Ig-like domain-containing protein (Q9D8L4), Mus musculus

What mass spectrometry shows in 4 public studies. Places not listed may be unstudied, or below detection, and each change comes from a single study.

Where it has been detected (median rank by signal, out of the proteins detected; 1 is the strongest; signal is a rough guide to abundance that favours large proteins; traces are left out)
- afferent mesenteric lymph: no. 23 of 330 (1 study)
- efferent mesenteric lymph: no. 26 of 350 (1 study)
- synovial fluid: no. 190 of 2000 (1 study)
- bone marrow-derived macrophages: no. 3600 of 6100 (1 study)
- thalamus: no. 4400 of 8800 (1 study)